# CAR 5:0;OH

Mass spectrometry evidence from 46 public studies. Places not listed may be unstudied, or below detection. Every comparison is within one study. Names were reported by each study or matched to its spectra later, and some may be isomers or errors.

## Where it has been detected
- liver (Mus musculus) — 6 studies
- blood plasma (Homo sapiens) — 5 studies
- heart (Mus musculus) — 4 studies
- brain (Mus musculus) — 3 studies
- kidney (Mus musculus) — 3 studies
- blood plasma (Mus musculus) — 2 studies
- lung (Mus musculus) — 2 studies
- blood serum (Mus musculus) — 2 studies
- larva (Danio rerio) — 1 study
- breast milk (Homo sapiens) — 1 study
- platelets (Homo sapiens) — 1 study
- blood serum (Homo sapiens) — 1 study
- induced neurons (Homo sapiens) — 1 study
- HOG cells (Homo sapiens) — 1 study
- neutrophils (Homo sapiens) — 1 study
- left ventricle (Homo sapiens) — 1 study
- A549 cells (Homo sapiens) — 1 study
- A549 cells (Homo sapiens with Rickettsia parkeri) — 1 study
- urine (Homo sapiens) — 1 study
- MDA-MB-453 cells (Homo sapiens) — 1 study
- iPSC-derived microglia (Homo sapiens) — 1 study
- blood (Homo sapiens) — 1 study
- A375 cells (Homo sapiens) — 1 study
- A375-VR cells (Homo sapiens) — 1 study
- HEK293T cells (Homo sapiens) — 1 study
- red blood cells (Homo sapiens) — 1 study
- feces (Mus musculus) — 1 study
- duodenum (Mus musculus) — 1 study
- colon (Mus musculus) — 1 study
- spleen (Mus musculus) — 1 study
- skeletal muscle (tibialis anterior) (Mus musculus) — 1 study
- skeletal muscle (upper arm) (Mus musculus) — 1 study
- intestinal epithelial cells (Mus musculus) — 1 study
- mesenchymal stem cells (Mus musculus) — 1 study
- blood CD8+ T cells (Mus musculus) — 1 study
- spleen and lymph node CD8+ T cells (Mus musculus) — 1 study
- cecal contents (Mus musculus) — 1 study
- large intestine contents (Mus musculus) — 1 study
- large intestine contents (Mus musculus with Eggerthella lenta) — 1 study
- small intestine contents (Mus musculus) — 1 study
- small intestine contents (Mus musculus with Eggerthella lenta) — 1 study
- hippocampus (Mus musculus) — 1 study
- CD8 CAR-T cells (Mus musculus) — 1 study
- brain (Rattus norvegicus) — 1 study
- blood plasma (Rattus norvegicus) — 1 study
- hippocampus (Rattus norvegicus) — 1 study
- gastrocnemius muscle (Rattus norvegicus) — 1 study
- heart (Rattus norvegicus) — 1 study
- kidney (Rattus norvegicus) — 1 study
- lung (Rattus norvegicus) — 1 study
- liver (Rattus norvegicus) — 1 study
- brown adipose tissue (Rattus norvegicus) — 1 study
- white adipose tissue (Rattus norvegicus) — 1 study
- feces (microbial community with Mus musculus) — 1 study
- small intestine lumen (microbial community with Homo sapiens) — 1 study
- stool (microbial community with Homo sapiens) — 1 study

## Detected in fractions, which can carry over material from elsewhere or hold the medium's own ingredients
- breast milk, fat fraction (Homo sapiens) — 1 study
- breast milk, skim fraction (Homo sapiens) — 1 study
- heart interstitial fluid, interstitial fluid (Mus musculus) — 1 study
- kidney interstitial fluid, interstitial fluid (Mus musculus) — 1 study
- liver interstitial fluid, interstitial fluid (Mus musculus) — 1 study
- lung interstitial fluid, interstitial fluid (Mus musculus) — 1 study
- mesenchymal stem cells, cytosol (Mus musculus) — 1 study
- mesenchymal stem cells, mitochondria (Mus musculus) — 1 study

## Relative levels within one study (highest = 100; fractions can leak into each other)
- Mus musculus: kidney 100, heart 55, lung 42, liver 26
- Mus musculus: heart interstitial fluid interstitial fluid 100, kidney interstitial fluid interstitial fluid 93, liver interstitial fluid interstitial fluid 33, lung interstitial fluid interstitial fluid 23

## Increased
- ndufs2-/- vs wild type [whole 7-day-old zebrafish larvae]: 1.6x (n=3)
- intermittent fasting vs ad libitum feeding, in wild-type mice [liver of adult mice]: 1.8x (n=4)

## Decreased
- BAY 2402234 vs DMSO, in empty-vector cells [human HOG oligodendroglioma cells expressing empty vector]: 2.4x (n=8)
- BAY 2402234 vs DMSO, in IDH1 R132H cells [human HOG oligodendroglioma cells expressing IDH1 R132H]: 1.9x (n=8)
- IDH1 R132H vs empty vector, both with DMSO [human HOG oligodendroglioma cells expressing IDH1 R132H vs human HOG oligodendroglioma cells expressing empty vector]: 1.6x (n=8)
- Dars2 knockout vs control, both Dars2 fl/fl mice given tamoxifen [intestinal epithelial cells from the proximal small intestine of adult Dars2 fl/fl mice]: 1.6x (n=8)
- maternal Western-style diet vs maternal chow diet [liver of weanling male mice born to dams fed chow or Western-style diet]: 3.2x (n=3)
- mFOLFIRINOX for 24 h vs vehicle [human MiaPaCa-2 pancreatic cancer cells]: 2.2x (n=3)

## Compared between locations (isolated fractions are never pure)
- cerebellum vs cerebral cortex, both 16 weeks old [Mus musculus]: 1.7x higher (n=16)
- liver vs heart [Mus musculus]: 2.7x lower (n=8)
- liver vs heart interstitial fluid [Mus musculus interstitial fluid]: 4x lower (n=8)
- lung vs heart interstitial fluid [Mus musculus interstitial fluid]: 3x lower (n=8)